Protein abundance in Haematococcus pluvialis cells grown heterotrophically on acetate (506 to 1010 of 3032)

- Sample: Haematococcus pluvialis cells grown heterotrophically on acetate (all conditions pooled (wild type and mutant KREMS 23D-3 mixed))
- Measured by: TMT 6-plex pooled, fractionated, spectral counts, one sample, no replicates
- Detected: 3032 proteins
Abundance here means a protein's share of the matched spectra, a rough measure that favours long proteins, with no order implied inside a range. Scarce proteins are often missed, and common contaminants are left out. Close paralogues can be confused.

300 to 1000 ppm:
- dxs – 1-deoxy-D-xylulose-5-phosphate synthase
- HaLaN_00226 – Glutaredoxin-dependent peroxiredoxin
- HaLaN_00262 – GST C-terminal domain-containing protein
- HaLaN_00316 – Guanine deaminase
- HaLaN_00412 – Splicing factor U2af large subunit
- HaLaN_00485 – Uncharacterized protein
- HaLaN_00495 – Uncharacterized protein
- HaLaN_00572 – Dynamin-type G domain-containing protein
- HaLaN_00708 – Uncharacterized protein
- HaLaN_00808 – Uncharacterized protein
- HaLaN_00875 – Uncharacterized protein
- HaLaN_00880 – Pre-mRNA-processing factor 19
- HaLaN_00893 – TPR_REGION domain-containing protein
- HaLaN_00896 – EF-hand domain-containing protein
- HaLaN_00909 – K Homology domain-containing protein
- HaLaN_00910 – 4-diphosphocytidyl-2 C-methyl-D-erythritol synthase
- HaLaN_00973 – Peptidyl-prolyl cis-trans isomerase
- HaLaN_01134 – Kinesin-like protein
- HaLaN_01163 – Putative thylakoid-associated phosphatase 38
- HaLaN_01195 – Starch branching enzyme
- HaLaN_01276 – Alba domain-containing protein
- HaLaN_01298 – Uncharacterized protein
- HaLaN_01326 – AIG1-type G domain-containing protein
- HaLaN_01407 – GrpE protein homolog
- HaLaN_01441 – Prostaglandin E synthase 2
- HaLaN_01444 – R1 protein, alpha-glucan water dikinase
- HaLaN_01477 – V-type proton ATPase subunit H
- HaLaN_01588 – Proteasome subunit alpha type
- HaLaN_01653 – Methyltranfer_dom domain-containing protein
- HaLaN_01674 – Uncharacterized protein
- HaLaN_01711 – RRM domain-containing protein
- HaLaN_01869 – Putative NADH:ubiquinone oxidoreductase 39 kDa subunit
- HaLaN_02063 – Acetyl-coenzyme A synthetase
- HaLaN_02124 – Thylakoid lumen protein
- HaLaN_02341 – HTH La-type RNA-binding domain-containing protein
- HaLaN_02385 – Uncharacterized protein
- HaLaN_02506 – SPX domain-containing protein
- HaLaN_02746 – High light-induced nuclease
- HaLaN_02858 – Subunit of retromer complex
- HaLaN_02940 – CobW C-terminal domain-containing protein
- HaLaN_02997 – Monooxygenase
- HaLaN_03032 – Uncharacterized protein
- HaLaN_03060 – Aldehyde-alcohol dehydrogenase
- HaLaN_03064 – Peptidylprolyl isomerase
- HaLaN_03088 – Uncharacterized protein
- HaLaN_03145 – Photosystem I 8.1 kDa protein
- HaLaN_03243 – Uncharacterized protein
- HaLaN_03458 – Uncharacterized protein
- HaLaN_03488 – Uricase
- HaLaN_03527 – AA_TRNA_LIGASE_II domain-containing protein
- HaLaN_03547 – CBS domain-containing protein
- HaLaN_03767 – Chlorophyll a-b binding protein, chloroplastic
- HaLaN_03917 – 50S ribosomal protein L19, chloroplastic
- HaLaN_03989 – Aminotran_1_2 domain-containing protein
- HaLaN_03999 – Phosphodiesterase
- HaLaN_04074 – tryptophan synthase
- HaLaN_04167 – Biotin carboxylase
- HaLaN_04178 – Magnesium chelatase H subunit
- HaLaN_04350 – Aldo_ket_red domain-containing protein
- HaLaN_04353 – NADH:ubiquinone oxidoreductase 49 kDa subunit
- HaLaN_04402 – Uncharacterized protein
- HaLaN_04465 – Uncharacterized protein
- HaLaN_04477 – Isocitrate dehydrogenase [NAD] regulatory subunit 3, mitochondrial-like
- HaLaN_04499 – Component of cytosolic 80S ribosome and 60S large subunit
- HaLaN_04551 – Caltractin
- HaLaN_04620 – Pyruvate formate-lyase activating enzyme
- HaLaN_04779 – UBA_e1_C domain-containing protein
- HaLaN_04892 – rRNA 2'-O-methyltransferase fibrillarin
- HaLaN_04927 – Aspartokinase
- HaLaN_05313 – Golgi apparatus protein 1
- HaLaN_05388 – Thylakoid lumenal protein
- HaLaN_05412 – cytochrome-b5 reductase
- HaLaN_05516 – MI domain-containing protein
- HaLaN_05544 – histidinol dehydrogenase
- HaLaN_05609 – NFX1-type zinc finger-containing protein 1
- HaLaN_05641 – D-3-phosphoglycerate dehydrogenase
- HaLaN_05855 – Pinin_SDK_memA domain-containing protein
- HaLaN_05924 – CS domain-containing protein
- HaLaN_05946 – VID27 domain-containing protein
- HaLaN_05953 – MGS domain-containing protein
- HaLaN_06061 – TPR_REGION domain-containing protein
- HaLaN_06173 – Alpha-1,4 glucan phosphorylase
- HaLaN_06291 – Aspartate aminotransferase
- HaLaN_06298 – ATPase AAA-type core domain-containing protein
- HaLaN_06343 – Thioredoxin domain-containing protein
- HaLaN_06482 – Importin N-terminal domain-containing protein
- HaLaN_06487 – FAD-binding PCMH-type domain-containing protein
- HaLaN_06553 – Ribosomal protein
- HaLaN_06588 – Pherophorin-C3 protein
- HaLaN_06758 – Glucose-6-phosphate dehydrogenase (NADP(+))
- HaLaN_06825 – RRM domain-containing protein
- HaLaN_06933 – Serine/threonine-protein phosphatase
- HaLaN_07192 – Diaminopimelate epimerase
- HaLaN_07264 – 30S ribosomal protein S21
- HaLaN_07419 – eIF3 p110
- HaLaN_07540 – Uncharacterized protein
- HaLaN_07624 – Peptidylprolyl isomerase
- HaLaN_07646 – Septin-type G domain-containing protein
- HaLaN_07663 – Uncharacterized protein
- HaLaN_07789 – Uncharacterized protein
- HaLaN_07827 – Peptidase_M16_C domain-containing protein
- HaLaN_07851 – histidine kinase
- HaLaN_07866 – Aminomethyltransferase, mitochondrial
- HaLaN_07909 – Uncharacterized protein
- HaLaN_08006 – DUF7880 domain-containing protein
- HaLaN_08018 – TPR_REGION domain-containing protein
- HaLaN_08192 – Dihydrolipoyllysine-residue succinyltransferase
- HaLaN_08227 – Protein kinase domain-containing protein
- HaLaN_08289 – LysM domain-containing protein
- HaLaN_08319 – PCI domain-containing protein
- HaLaN_08589 – Proteasome subunit alpha type
- HaLaN_08706 – Uncharacterized protein
- HaLaN_08771 – 60S ribosomal protein L27a
- HaLaN_08841 – Uncharacterized protein
- HaLaN_08869 – isoleucine--tRNA ligase
- HaLaN_08914 – Chalcone-flavonone isomerase family protein
- HaLaN_08997 – PFK domain-containing protein
- HaLaN_09114 – Putative arginine--tRNA ligase, cytoplasmic
- HaLaN_09115 – Arginine--tRNA ligase
- HaLaN_09121 – Uncharacterized protein
- HaLaN_09149 – NET domain-containing protein
- HaLaN_09225 – C2 domain-containing protein
- HaLaN_09498 – Helicase ATP-binding domain-containing protein
- HaLaN_09566 – KOW domain-containing protein
- HaLaN_09586 – Glyco_transf_5 domain-containing protein
- HaLaN_09632 – uracil phosphoribosyltransferase
- HaLaN_09637 – CBS domain-containing protein
- HaLaN_09644 – Mg-protoporphyrin IX chelatase
- HaLaN_09645 – Magnesium chelatase subunit D
- HaLaN_09778 – Tim44 domain-containing protein
- HaLaN_09845 – Uncharacterized protein
- HaLaN_09847 – Uncharacterized protein
- HaLaN_09850 – Heat shock protein 90
- HaLaN_10172 – Magnesium chelatase
- HaLaN_10176 – Chorismate-utilising enzyme C-terminal domain-containing protein
- HaLaN_10269 – ABC transporter domain-containing protein
- HaLaN_10345 – Low molecular mass early light-induced protein
- HaLaN_10402 – ABC transporter domain-containing protein
- HaLaN_10679 – Uncharacterized protein
- HaLaN_10747 – Isoleucine--tRNA ligase
- HaLaN_10781 – Nucleosome assembly protein
- HaLaN_10814 – Uncharacterized protein
- HaLaN_10903 – SAP domain-containing protein
- HaLaN_10913 – NAD(P)-bd_dom domain-containing protein
- HaLaN_10933 – Tbc2 translation factor, chloroplastic
- HaLaN_11026 – Prohibitin
- HaLaN_11119 – Chloroplast dnaJ-like protein 1
- HaLaN_11283 – Kinesin-like protein
- HaLaN_11310 – AAA_lid_9 domain-containing protein
- HaLaN_11410 – Protoporphyrinogen oxidase
- HaLaN_11514 – Eukaryotic translation initiation factor 5
- HaLaN_11515 – Matrin-type domain-containing protein
- HaLaN_11542 – HMG (High mobility group) box
- HaLaN_11707 – Ornithine transaminase
- HaLaN_11878 – Uncharacterized protein
- HaLaN_11935 – NAP domain-containing protein
- HaLaN_11960 – Cytochrome b-c1 complex subunit rieske, mitochondrial
- HaLaN_12051 – Myosin motor domain-containing protein
- HaLaN_12054 – RRM domain-containing protein
- HaLaN_12089 – Rhodanese domain-containing protein
- HaLaN_12117 – Uncharacterized protein
- HaLaN_12155 – tRNA-synt_1e domain-containing protein
- HaLaN_12233 – DJ-1_PfpI domain-containing protein
- HaLaN_12277 – Epimerase domain-containing protein
- HaLaN_12282 – Protein kinase domain-containing protein
- HaLaN_12468 – Uncharacterized protein
- HaLaN_12500 – WD_REPEATS_REGION domain-containing protein
- HaLaN_12605 – S1 motif domain-containing protein
- HaLaN_12958 – Arf GTPase activating protein
- HaLaN_13019 – CULLIN_2 domain-containing protein
- HaLaN_13109 – Putative Co-chaperone protein hscB like protein
- HaLaN_13191 – GUN4 domain-containing protein
- HaLaN_13291 – Protein TIC 40, chloroplastic
- HaLaN_13448 – Cysteine synthase
- HaLaN_13479 – Uncharacterized protein
- HaLaN_13493 – 2-Hacid_dh domain-containing protein
- HaLaN_13544 – Cell division cycle 5-like protein
- HaLaN_13759 – Conserved oligomeric Golgi complex subunit 5
- HaLaN_13766 – 60S ribosomal protein L13
- HaLaN_13857 – Thioredoxin domain-containing protein
- HaLaN_14021 – Methylmalonate-semialdehyde dehydrogenase (CoA acylating)
- HaLaN_14223 – RNA helicase
- HaLaN_14248 – Arsenite-stimulated ATPase
- HaLaN_14295 – Component of cytosolic 80S ribosome and 60S large subunit
- HaLaN_14511 – Peptidyl-prolyl cis-trans isomerase
- HaLaN_14550 – Uncharacterized protein
- HaLaN_14556 – Uncharacterized protein
- HaLaN_14668 – HDAC_interact domain-containing protein
- HaLaN_14785 – Fructose-bisphosphate aldolase
- HaLaN_14835 – C2 NT-type domain-containing protein
- HaLaN_14887 – Adenine phosphoribosyltransferase
- HaLaN_14962 – Diaminopimelate decarboxylase chloroplastic-like
- HaLaN_15774 – Arf-GAP domain-containing protein
- HaLaN_15862 – serine--tRNA ligase
- HaLaN_16038 – 60S ribosomal protein L13
- HaLaN_16434 – Uncharacterized protein
- HaLaN_16583 – Leucine zipper transcription factor-like protein 1
- HaLaN_16662 – PFK domain-containing protein
- HaLaN_16663 – PFK domain-containing protein
- HaLaN_17117 – formate--tetrahydrofolate ligase
- HaLaN_17143 – Glycosyltransferase
- HaLaN_17237 – ATP phosphoribosyltransferase
- HaLaN_17366 – Obg-like ATPase 1
- HaLaN_17551 – Ribonucleoprotein, chloroplastic
- HaLaN_17586 – FTT1 1433 protein
- HaLaN_18190 – Uncharacterized protein
- HaLaN_18228 – Receptor for egg jelly
- HaLaN_18248 – FAD-binding PCMH-type domain-containing protein
- HaLaN_18309 – RRM domain-containing protein
- HaLaN_18482 – 4-alpha-glucanotransferase
- HaLaN_18483 – Ysc84 domain-containing protein
- HaLaN_18510 – 60S ribosomal protein L13a
- HaLaN_18521 – CysA-like protein
- HaLaN_18587 – ornithine carbamoyltransferase
- HaLaN_18626 – Calcium-dependent protein kinase
- HaLaN_18646 – Phosphoribosyltransferase domain-containing protein
- HaLaN_18790 – GOLD domain-containing protein
- HaLaN_18819 – ADP-ribosylation factor-like protein 3
- HaLaN_18902 – L-ascorbate peroxidase
- HaLaN_18904 – Dolichyl-diphosphooligosaccharide--protein glycosyltransferase 48 kDa subunit
- HaLaN_18908 – ClpB_D2-small domain-containing protein
- HaLaN_19075 – Glyco_transf_5 domain-containing protein
- HaLaN_19096 – Citrate synthase
- HaLaN_19287 – Uncharacterized protein
- HaLaN_19309 – Uncharacterized protein
- HaLaN_19342 – EF-hand domain-containing protein
- HaLaN_19390 – Ribosomal protein L19
- HaLaN_19692 – ATP-dependent Clp protease proteolytic subunit
- HaLaN_19751 – NAD(P)-bd_dom domain-containing protein
- HaLaN_19788 – Phenylalanine--tRNA ligase
- HaLaN_19889 – Homoserine dehydrogenase
- HaLaN_19895 – Recombinase A
- HaLaN_19983 – Polyadenylate-binding protein
- HaLaN_19987 – Protein kinase domain-containing protein
- HaLaN_20641 – Phosphoribosylformylglycinamidine cyclo-ligase
- HaLaN_20681 – Tryptophan synthase
- HaLaN_20753 – Acetyl-coenzyme A synthetase
- HaLaN_21192 – 60S ribosomal protein L21-1
- HaLaN_21342 – 1-deoxy-D-xylulose-5-phosphate synthase 1, chloroplastic
- HaLaN_21799 – Proteasome subunit alpha type
- HaLaN_21937 – BPH_2 domain-containing protein
- HaLaN_22062 – V-type proton ATPase subunit G
- HaLaN_22187 – Dehydroascorbate reductase
- HaLaN_22382 – Histone H2A
- HaLaN_22980 – Tr-type G domain-containing protein
- HaLaN_23036 – Enoyl-CoA delta isomerase 1, mitochondrial
- HaLaN_23084 – Ubiquinol oxidase
- HaLaN_23301 – T-complex 1 subunit zeta
- HaLaN_23349 – Proteasome subunit beta
- HaLaN_23466 – Dolichyl-diphosphooligosaccharide--protein glycosyltransferase 48 kDa subunit
- HaLaN_23482 – TRASH domain-containing protein
- HaLaN_23680 – AA_TRNA_LIGASE_II domain-containing protein
- HaLaN_23989 – Carotenoid cleavage dioxygenase
- HaLaN_23999 – ABC transporter domain-containing protein
- HaLaN_24106 – Large ribosomal subunit protein bL17c
- HaLaN_24224 – Regulatory particle triple-A ATPase subunit 1
- HaLaN_24325 – Acyl-coenzyme A oxidase
- HaLaN_24757 – Phosphoserine transaminase
- HaLaN_25104 – Clathrin heavy chain-like
- HaLaN_25273 – PKS_ER domain-containing protein
- HaLaN_25315 – MI domain-containing protein
- HaLaN_25400 – Carbamoyl-phosphate synthase large chain
- HaLaN_25401 – ATP-grasp domain-containing protein
- HaLaN_25500 – Uncharacterized protein
- HaLaN_25566 – Uncharacterized protein
- HaLaN_25571 – Translocase of outer mitochondrial membrane
- HaLaN_25609 – Vacuolar proton pump subunit B
- HaLaN_25818 – glyceraldehyde-3-phosphate dehydrogenase (NADP(+)) (phosphorylating)
- HaLaN_25921 – Adenosine 5'-phosphatase
- HaLaN_25972 – Ribosomal_L2_C domain-containing protein
- HaLaN_25992 – Rieske [2Fe-2S] protein
- HaLaN_26121 – Protein transport protein SEC23
- HaLaN_26232 – T-complex protein 1 subunit gamma
- HaLaN_26237 – 1-deoxy-D-xylulose-5-phosphate reductoisomerase
- HaLaN_26570 – RRM domain-containing protein
- HaLaN_26785 – Phosphoenolpyruvate carboxylase
- HaLaN_26923 – Pyruvate decarboxylase
- HaLaN_27016 – Uncharacterized protein
- HaLaN_27025 – S1 motif domain-containing protein
- HaLaN_27249 – 60S ribosomal protein L31
- HaLaN_27440 – Glutaminyl-tRNA synthetase
- HaLaN_27610 – RRM domain-containing protein
- HaLaN_28021 – YchJ-like middle NTF2-like domain-containing protein
- HaLaN_28037 – RuvB-like helicase
- HaLaN_28586 – ANK_REP_REGION domain-containing protein
- HaLaN_28595 – Heme-binding protein 2
- HaLaN_28867 – Methyltransf_21 domain-containing protein
- HaLaN_28869 – ECH_2 domain-containing protein
- HaLaN_29120 – Tryptophan-rich sensory protein
- HaLaN_29199 – SAP domain-containing protein
- HaLaN_29287 – Mg-protoporphyrin IX chelatase
- HaLaN_29323 – Rhodanese domain-containing protein
- HaLaN_29984 – FAD_binding_3 domain-containing protein
- HaLaN_30128 – Vacuolar proton pump subunit B
- HaLaN_30620 – Uncharacterized protein
- HaLaN_30714 – S1 motif domain-containing protein
- HaLaN_31855 – 40S ribosomal protein S25
- HaLaN_31914 – Fumarate hydratase class I, aerobic
- HaLaN_31923 – PsbP domain-containing protein
- HaLaN_32314 – GDP-mannose 4,6-dehydratase
- HaLaN_33081 – Phosphoserine aminotransferase
- psbF – Cytochrome b559 subunit beta
- psbH – Photosystem II reaction center protein H
- rpl16 – 50S ribosomal protein L16, chloroplastic
- rpoA – DNA-directed RNA polymerase
- rps18 – 30S ribosomal protein S18, chloroplastic
- SG3EUKT974564.1 – Hypothetical chloroplast RF1
- SOD2 – Superoxide dismutase

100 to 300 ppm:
- ccsA – Cytochrome c biogenesis protein CcsA
- chlL – Light-independent protochlorophyllide reductase iron-sulfur ATP-binding protein
- HaLaN_00109 – M20_dimer domain-containing protein
- HaLaN_00317 – Guanine deaminase
- HaLaN_00479 – CoA carboxyltransferase N-terminal domain-containing protein
- HaLaN_00554 – SF-assemblin
- HaLaN_00571 – Dynamin-type G domain-containing protein
- HaLaN_00573 – GED domain-containing protein
- HaLaN_00594 – Uncharacterized protein
- HaLaN_00599 – Uncharacterized protein
- HaLaN_00701 – Uncharacterized protein
- HaLaN_00704 – D-isomer specific 2-hydroxyacid dehydrogenase NAD-binding domain-containing protein
- HaLaN_00943 – ATP-dependent Clp protease ATP-binding subunit clpA CD4B, chloroplastic
- HaLaN_00963 – Putative dehydrogenase with different specificities related to short-chain alcohol dehydrogenase
- HaLaN_01226 – PKD_channel domain-containing protein
- HaLaN_01257 – MFS domain-containing protein
- HaLaN_01358 – Hydroxyproline O-arabinosyltransferase-like domain-containing protein
- HaLaN_01610 – Magnesium chelatase
- HaLaN_01683 – Ethanolamine-phosphate cytidylyltransferase
- HaLaN_01693 – Non-discriminatory gln-glu-trna synthetase
- HaLaN_01818 – MPN domain-containing protein
- HaLaN_01902 – Uncharacterized protein
- HaLaN_01917 – WD_REPEATS_REGION domain-containing protein
- HaLaN_02573 – Uncharacterized protein
- HaLaN_02631 – SEC7 domain-containing protein
- HaLaN_02669 – DM2 domain-containing protein
- HaLaN_02893 – DEAD box RNA helicase CiRH43
- HaLaN_03262 – Anaphase promoting complex (APC) subunit 2
- HaLaN_03564 – PDZ domain-containing protein
- HaLaN_03612 – EB1 C-terminal domain-containing protein
- HaLaN_03697 – Thylakoid lumenal protein, chloroplastic
- HaLaN_03777 – Uncharacterized protein
- HaLaN_03886 – Uncharacterized protein
- HaLaN_04373 – NAD(P)-bd_dom domain-containing protein
- HaLaN_04796 – Adenylosuccinase
- HaLaN_05319 – PCI domain-containing protein
- HaLaN_05460 – Dynein-1, subspecies f
- HaLaN_05489 – 60S ribosomal protein L32
- HaLaN_05562 – Eukaryotic translation initiation factor 3 subunit C
- HaLaN_05703 – Uncharacterized protein
- HaLaN_05805 – CobW C-terminal domain-containing protein
- HaLaN_05812 – IMP--aspartate ligase
- HaLaN_05935 – Glyco_transf_20 domain-containing protein
- HaLaN_06003 – Uncharacterized protein
- HaLaN_06127 – CobW C-terminal domain-containing protein
- HaLaN_06219 – TOG domain-containing protein
- HaLaN_06233 – Uncharacterized protein
- HaLaN_06268 – Nucleosome assembly protein
- HaLaN_06295 – proteasome endopeptidase complex
- HaLaN_06309 – Dynamin-type G domain-containing protein
- HaLaN_06408 – Protein kinase domain-containing protein
- HaLaN_06500 – SMK-1 domain-containing protein
- HaLaN_06528 – Kinesin-like protein
- HaLaN_06589 – DUF3707 domain-containing protein
- HaLaN_06849 – Ribosomal_S10 domain-containing protein
- HaLaN_07003 – Transaldolase
- HaLaN_07064 – Geranylgeranyl pyrophosphate synthase GGPPS3
- HaLaN_07086 – ATP-dependent Clp protease proteolytic subunit
- HaLaN_07174 – Ras-related protein Rab-23
- HaLaN_07305 – Methyltransferase type 11 domain-containing protein
- HaLaN_07391 – Valine--tRNA ligase
- HaLaN_07636 – Putative cell division protease ftsH, chloroplastic
- HaLaN_07798 – Uncharacterized protein
- HaLaN_07837 – Flavodoxin-like domain-containing protein
- HaLaN_08096 – PPDK_N domain-containing protein
- HaLaN_08389 – Transmembrane 9 superfamily member
- HaLaN_09253 – Uncharacterized protein
- HaLaN_09765 – Pentapeptide repeat-containing protein
- HaLaN_09976 – Mitochondrial transcription termination factor
- HaLaN_09977 – Cilia- and flagella-associated protein 52
- HaLaN_09991 – U2 snRNP auxiliary factor large subunit
- HaLaN_10037 – Chlorophyll a-b binding protein, chloroplastic
- HaLaN_10039 – Putative eyespot globule-associated protein 1
- HaLaN_10090 – Protease Do-like PDZ domain-containing protein
- HaLaN_10218 – Actin-related protein 4
- HaLaN_10271 – 60S ribosomal protein L23
- HaLaN_10300 – Putative septum site-determining protein MinD
- HaLaN_10344 – V-type proton ATPase subunit D
- HaLaN_10351 – Chloroplast SRP receptor
- HaLaN_10508 – PPIase cyclophilin-type domain-containing protein
- HaLaN_10514 – Uroporphyrinogen decarboxylase
- HaLaN_10636 – peptide-methionine (S)-S-oxide reductase
- HaLaN_10794 – Uncharacterized protein
- HaLaN_11070 – Uncharacterized protein
- HaLaN_11557 – Cilia- and flagella-associated protein 58 central coiled coil domain-containing protein
- HaLaN_11789 – Small subunit ribosomal protein S1
- HaLaN_11862 – Uncharacterized protein
- HaLaN_12320 – NADH-cytochrome b5 reductase
- HaLaN_12433 – Nucleoside diphosphate kinase
- HaLaN_12515 – Cytochrome c
- HaLaN_12540 – Chlorophyll a-b binding protein, chloroplastic
- HaLaN_12693 – Uncharacterized protein
- HaLaN_13344 – Gamma carbonic anhydrase 3
- HaLaN_13491 – PCI domain-containing protein
- HaLaN_13572 – PALP domain-containing protein
- HaLaN_13580 – Divinyl chlorophyllide a 8-vinyl-reductase, chloroplastic
- HaLaN_13654 – Uncharacterized protein
- HaLaN_13656 – Heat shock protein STI
- HaLaN_13914 – Ferritin
- HaLaN_14145 – NAD(P)H dehydrogenase (quinone)
- HaLaN_14324 – Component of cytosolic 80S ribosome and 60S large subunit
- HaLaN_14410 – Cytochrome P450
- HaLaN_14460 – Alba domain-containing protein
- HaLaN_14697 – Histone H2A
- HaLaN_14786 – Fructose-bisphosphate aldolase
- HaLaN_15078 – alanine--glyoxylate transaminase
- HaLaN_15395 – Peptidase_M41 domain-containing protein
- HaLaN_15443 – SUI1 domain-containing protein
- HaLaN_15594 – Serine/threonine protein phosphatase 2A regulatory subunit
- HaLaN_15834 – Eukaryotic translation initiation factor 3 subunit G
- HaLaN_15920 – CN hydrolase domain-containing protein
- HaLaN_15924 – Uncharacterized protein
- HaLaN_15969 – Proteasome subunit beta
- HaLaN_16082 – Cytochrome c domain-containing protein
- HaLaN_16234 – K Homology domain-containing protein
- HaLaN_16587 – Uncharacterized protein
- HaLaN_17394 – (2Fe-2S)-binding protein
- HaLaN_17478 – Vps54_N domain-containing protein
- HaLaN_17606 – Uncharacterized protein
- HaLaN_17828 – Signal recognition particle 54 kDa protein
- HaLaN_17912 – NAD(P)-bd_dom domain-containing protein
- HaLaN_18005 – Golgi SNAP receptor complex member 1-2
- HaLaN_18048 – 26S protease regulatory subunit 6A
- HaLaN_18161 – S1 RNA-binding domain-containing protein
- HaLaN_18203 – eIF2B_5 domain-containing protein
- HaLaN_18320 – DEAD-box ATP-dependent RNA helicase 21
- HaLaN_18351 – 40S ribosomal protein S26
- HaLaN_18916 – DEK_C domain-containing protein
- HaLaN_18980 – CBS domain-containing protein
- HaLaN_19151 – Citrate synthase
- HaLaN_19191 – Eukaryotic translation initiation factor 2 gamma
- HaLaN_19393 – Uncharacterized protein
- HaLaN_19463 – Uncharacterized protein
- HaLaN_19585 – tRNA_edit domain-containing protein
- HaLaN_19953 – Lyase_1 domain-containing protein
- HaLaN_19986 – Peptidase C1A papain C-terminal domain-containing protein
- HaLaN_20194 – Uncharacterized protein
- HaLaN_20229 – tRNA-synt_1 domain-containing protein
- HaLaN_21450 – HGTP_anticodon domain-containing protein
- HaLaN_21743 – Uncharacterized protein
- HaLaN_22484 – 4-(cytidine 5'-diphospho)-2-C-methyl-D-erythritol kinase
- HaLaN_22572 – Serine/threonine-protein phosphatase
- HaLaN_22589 – Peptide deformylase
- HaLaN_22688 – AAA domain-containing protein
- HaLaN_22966 – Tubulin-specific chaperone A
- HaLaN_23227 – MPN domain-containing protein
- HaLaN_23232 – Nuclear movement family protein
- HaLaN_23373 – Proton-translocating NAD(P)(+) transhydrogenase
- HaLaN_23776 – Nucleosome assembly protein
- HaLaN_23812 – Chalcone_isomerase domain-containing protein
- HaLaN_24030 – Histone H4
- HaLaN_24067 – NADH:ubiquinone oxidoreductase subunit 8
- HaLaN_24347 – 2,3-diketo-5-methylthio-1-phosphopentane phosphatase
- HaLaN_24457 – Vesicle-fusing ATPase
- HaLaN_24624 – Peptidyl-prolyl cis-trans isomerase
- HaLaN_24793 – Putative cytosolic oligopeptidase A
- HaLaN_24833 – DEK_C domain-containing protein
- HaLaN_25206 – Protein mago nashi
- HaLaN_25335 – RRM domain-containing protein
- HaLaN_25581 – FAD_binding_3 domain-containing protein
- HaLaN_25594 – Alanyl-tRNA synthetase
- HaLaN_25632 – Phosphoenolpyruvate carboxylase
- HaLaN_25638 – PAZ domain-containing protein
- HaLaN_25990 – Peptidylprolyl isomerase
- HaLaN_26412 – ATP-synt_ab domain-containing protein
- HaLaN_26659 – superoxide dismutase
- HaLaN_26683 – Lead, cadmium, zinc and mercury transporting ATPase, copper-translocating P-type ATPase
- HaLaN_26798 – ATP-dependent Clp protease proteolytic subunit
- HaLaN_26933 – Small nuclear ribonucleoprotein Sm D2
- HaLaN_27641 – Elongation factor-like protein
- HaLaN_27737 – Alpha-1,4 glucan phosphorylase
- HaLaN_27824 – NADH dehydrogenase [ubiquinone] iron-sulfur protein 4, mitochondrial
- HaLaN_27896 – Serine/threonine-protein phosphatase 2A 55 kDa regulatory subunit B
- HaLaN_28493 – Uncharacterized protein
- HaLaN_28566 – Uroporphyrinogen decarboxylase
- HaLaN_28626 – SRP54 domain-containing protein
- HaLaN_28814 – PsbP domain-containing protein
- HaLaN_28847 – Thioredoxin domain-containing protein
- HaLaN_28984 – Alpha-type protein kinase domain-containing protein
- HaLaN_29126 – Plastid/chloroplast ribosomal protein L21
- HaLaN_29551 – Uncharacterized protein
- HaLaN_29788 – LCIB_C_CA domain-containing protein
- HaLaN_30280 – Glycine--tRNA ligase
- HaLaN_30309 – Acyl-coenzyme A oxidase
- HaLaN_30670 – Coatomer subunit delta
- HaLaN_31103 – DHO_dh domain-containing protein
- HaLaN_31490 – MlaD domain-containing protein
- HaLaN_31534 – NAD(P)-bd_dom domain-containing protein
- HaLaN_31722 – Glutamine amidotransferase type-2 domain-containing protein
- HaLaN_31841 – Uncharacterized protein
- HaLaN_31954 – HMG box domain-containing protein
- HaLaN_32056 – Formate tetrahyrofolate ligase
- HaLaN_32081 – Threonine synthase
- HaLaN_32200 – DNA binding helix-turn helix protein
- HaLaN_32809 – HIT domain-containing protein
- ispF – 2-C-methyl-D-erythritol 2,4-cyclodiphosphate synthase
- SG3EUKT974831.1 – DNA-directed RNA polymerase